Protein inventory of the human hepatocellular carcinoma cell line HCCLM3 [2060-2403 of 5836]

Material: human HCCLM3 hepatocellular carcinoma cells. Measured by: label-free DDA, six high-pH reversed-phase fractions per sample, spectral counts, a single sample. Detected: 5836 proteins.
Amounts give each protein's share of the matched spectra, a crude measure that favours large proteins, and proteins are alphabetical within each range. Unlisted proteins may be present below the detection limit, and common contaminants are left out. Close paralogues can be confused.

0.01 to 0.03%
AASDHPPT; ABCC3; ABHD14B; ACADM; ACSF2; ACSS1; ADRM1; AGFG1; AGRN; AKR1C2; ANAPC7; ANP32E; ANXA3; APEH; APOL2; APPL2; ARAF; ARL6IP5; ARMCX3; BAG2; BCS1L; BOD1L1.
BPNT2; CALCOCO2; CAMSAP1; CARMIL1; CASP6; CCDC6; CCDC86; CCDC9; CCDC93; CDH2; CDK12; CDK4; CEP131; CEP55; CHLSN; CHP1; CLCC1; CLMN; CMIP; CNOT3; COBLL1; COMMD9.
COPS3; COPZ1; COX4I1; CPNE8; CSNK1A1; CWF19L1; CYCS; DAD1; DAP3; DAZAP1; DDC; DDX10; DDX52; DHRS3; DHX16; DHX29; DHX38; DHX57; DIABLO; DLAT; DNAJC10; DNAJC8.
DNTTIP2; DOCK5; DUSP3; EBP; EED; EEF2K; EEIG1; EEPD1; EIF2B3; EIF4A2; EIF4G3; ELOB; ENO2; ENTPD5; EP400; EPN1; EPS8L3; ERLEC1; ERLIN2; EXOSC6; FAF1; FAM3C.
FANCI; FASTKD5; FKBP10; FKBP15; FN3KRP; FOXK1; FTO; GAA; GAK; GALNT1; GBA1; GET4; GFM2; GMPR2; GNG12; GNL2; GNPAT; GOLGA1; GOPC; GORASP2; GRAMD1A; GRK2.
GSTP1; GTF3C5; GTPBP1; H1-4; HABP4; HDGFL2; HDHD3; HEATR3; HERC2; HINT1; HLTF; HNRNPDL; HOOK3; HSF1; IDI1; IKBIP; ILVBL; INTS1; IRAK1; IREB2; ITGA5; ITPA.
ITPRID2; IVNS1ABP; IWS1; KDM5C; KIF2A; KMT2A; KYAT3; L3HYPDH; LAS1L; LGALS3; LIG1; LIMD1; LLGL2; LPCAT1; LRRC8A; LSM14A; LUC7L3; LYPLAL1; M6PR; MAN1B1; MAP1S; MAP2K1.
MAP3K20; MAPK9; MAPKAPK3; MARS2; MAT2B; MDC1; MED14; MED24; METAP1; METTL3; MGLL; MKLN1; MMUT; MOCOS; MOGS; MORC3; MPST; MRPL37; MTX1; NCKIPSD; NDRG3; NDUFA10.
NDUFB10; NDUFB9; NECTIN2; NEDD4; NELFB; NHERF2; NIPSNAP1; NLE1; NME1; NMI; NOM1; NOP14; NSFL1C; NUB1; NUCKS1; NUP62; OCIAD1; OGFR; OSBPL9; OTUD7B; OXR1; OXSR1.
PARN; PARP14; PBK; PCYT1A; PDIA5; PFKFB2; PHF14; PHKB; PI4KA; PKP2; PLEKHA6; PLXNA2; POFUT1; POGLUT3; POLR1B; POLR1E; POLR2E; POLR3A; PPIP5K2; PPM1A; PPP1CB; PPP1R10.
PPP2R5D; PPP4R2; PPP4R3A; PPWD1; PRCC; PRKCI; PSMG1; PSPC1; PSPH; PTRH2; PYCR2; QDPR; RAB22A; RAB6A; RABEP2; RBBP5; RMDN1; RNF40; RP2; RPL31; RPL36A; RPRD1B.
RPS25; RPS29; RRAGC; RRP8; RSU1; RTCA; SAFB; SCARB2; SCYL1; SDHB; SEC14L1; SETDB1; SFXN1; SGTA; SH2D4A; SHPK; SHROOM1; SLC16A3; SLC25A12; SLC30A1; SLFN5; SMARCD2.
SMARCE1; SMG9; SMPD4; SNCG; SNRPD3; SNU13; SNX9; SOD1; SOD2; SPAG5; SPATA20; SPG21; SRP14; SRPK1; SRSF11; SSR1; STAT5A; STEAP1; STEAP2; STX4; SUZ12; SYTL2.
TAF6; TARBP1; TASOR; TATDN1; TAX1BP1; TBC1D24; TDRD7; TDRKH; TFAM; TFB1M; TFB2M; TIAL1; TIMM50; TKFC; TLK1; TMED10; TMED9; TMEM106B; TMX2; TMX3; TPM1; TRIM4.
TRIM72; TRMT61A; TSC2; TSFM; UACA; UBE2K; UBE2N; UBE2V1; UBQLN4; UBR1; UBTF; UFSP2; UGT1A10; USP8; UTP4; UXS1; VAC14; VAV2; VEZT; VNN1; VPS11; VPS16.
VPS18; VPS4A; VPS4B; VPS53; WDHD1; WDR4; WDR6; WIPF2; WRNIP1; XIAP; YME1L1; ZMYM3; ZNF592; ZPR1.